**vps-16, Vacuolar protein sorting-associated protein 16 homolog in Caenorhabditis elegans**

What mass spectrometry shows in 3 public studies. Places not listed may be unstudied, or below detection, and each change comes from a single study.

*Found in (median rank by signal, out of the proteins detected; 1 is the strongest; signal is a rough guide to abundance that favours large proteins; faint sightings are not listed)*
• young adult	#2300 of 5400 (1 study)
• L4 larva	#3700 of 6000 (1 study)
• whole body	#3700 of 5300 (1 study)

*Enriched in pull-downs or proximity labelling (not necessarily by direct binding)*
• Sip1 pull-down vs pre-immune serum control, at 20 °C — antiserum co-immunoprecipitations from lysate of mixed-stage Caenorhabditis elegans worms — 9.4x (n=3)
• Hsp16.2 pull-down vs pre-immune serum control, at 20 °C — antiserum co-immunoprecipitations from lysate of mixed-stage Caenorhabditis elegans worms — 9.1x (n=3)
• Sip1 pull-down vs pre-immune serum control, at 37 °C — antiserum co-immunoprecipitations from lysate of mixed-stage Caenorhabditis elegans worms — quantified only in Sip1 37 °C (n=3)